# rplN (50S ribosomal protein L14), Vibrio parahaemolyticus

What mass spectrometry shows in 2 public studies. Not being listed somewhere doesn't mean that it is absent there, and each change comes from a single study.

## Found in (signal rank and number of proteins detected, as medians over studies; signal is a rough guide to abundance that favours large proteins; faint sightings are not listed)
- biofilm; no. 45 of 1600 (1 study)
- cultured cells; no. 96 of 2200 (1 study)

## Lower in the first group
- hcp2 deletion (T6SS2 inactive) vs wild type — proteins secreted into the culture medium by Vibrio parahaemolyticus BB22OP grown in marine LB (3% NaCl) — 2.8-fold (n=3)